BXL7 (Probable beta-D-xylosidase 7), Arabidopsis thaliana [Q9SGZ5]

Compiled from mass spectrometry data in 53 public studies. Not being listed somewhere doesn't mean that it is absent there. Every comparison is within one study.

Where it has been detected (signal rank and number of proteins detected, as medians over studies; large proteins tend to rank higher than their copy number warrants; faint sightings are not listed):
leaf epidermis (Arabidopsis thaliana with Fusarium graminearum) | rank 310 of 3600 (1 study)
leaf epidermis | rank 320 of 3700 (1 study)
root | rank 450 of 5700 (6 studies, 200 to 1100)
cultured cells | rank 880 of 5100 (2 studies, 610 to 1200)
cell suspension culture | rank 1000 of 4800 (1 study)
whole plant | rank 1100 of 4600 (5 studies, 260 to 2200)
shoot | rank 1200 of 4400 (5 studies, 360 to 1800)
seedling | rank 1300 of 4200 (18 studies, middle half 1000 to 1600)
rosette | rank 1300 of 3800 (3 studies, 1000 to 1400)
seed | rank 1500 of 4600 (2 studies, 830 to 2100)
leaf | rank 1200 of 3000 (9 studies, middle half 1100 to 1500)

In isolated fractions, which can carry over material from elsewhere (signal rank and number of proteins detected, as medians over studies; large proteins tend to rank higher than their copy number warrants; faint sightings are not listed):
leaf apoplast, apoplastic fluid | rank 60 of 1400 (2 studies, 31 to 89)
leaf apoplast, apoplastic fluid (Arabidopsis thaliana with Albugo candida) | rank 83 of 2000 (1 study)
rosette, apoplast | rank 72 of 820 (1 study)
leaf apoplast, apoplastic fluid (Arabidopsis thaliana with Albugo laibachii) | rank 140 of 2000 (1 study)
leaf, apoplastic fluid | rank 200 of 1300 (1 study)
leaf, cell wall | rank 610 of 2300 (1 study)
hypocotyl, cytosol | rank 810 of 2900 (1 study)
seed, polysomes | rank 1600 of 5300 (1 study)

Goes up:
26 h vs 6 h after imbibition, in seeds of Arabidopsis thaliana Col-0: 3x (n=3)
48 h vs 26 h after imbibition, in seeds of Arabidopsis thaliana Col-0: 2x (n=3)
heterozygous uS10c deletion vs wild type, in 3-day-old Arabidopsis thaliana seedlings: 1.8x (n=3)
bpg2 mutant with heterozygous uS10c deletion vs wild type, in 3-day-old Arabidopsis thaliana seedlings: 1.8x (n=3)
lincomycin vs untreated, in Col-0, in 6-day-old Arabidopsis thaliana Col-0 seedlings: 1.7x (n=3)

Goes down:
pNHP1 line vs wild type, in leaves of 28-day-old Arabidopsis thaliana plants: 1.8x (n=3)
pNHP2 line vs wild type, in leaves of 28-day-old Arabidopsis thaliana plants: 1.6x (n=3)
10 mM KNO3 vs 1 mM KNO3, in anac mutant, in roots of 11-day-old Arabidopsis thaliana seedlings: 1.5x (n=3)
var1-1 mutant vs wild type, under cold stress at 12 °C, in whole Arabidopsis thaliana plants: 4x (n=3)
carbon starvation vs control with carbon, in atg5 knockout, in Arabidopsis thaliana plants: 1.8x (n=4)
nitrogen starvation vs control with nitrogen, in atg5 knockout, in Arabidopsis thaliana plants: 2x (n=4)
carbon starvation vs control with carbon, in atg7 knockout, in Arabidopsis thaliana plants: 2.4x (n=4)
nitrogen starvation vs control with nitrogen, in atg7 knockout, in Arabidopsis thaliana plants: 1.7x (n=4); this study has 2 more such comparisons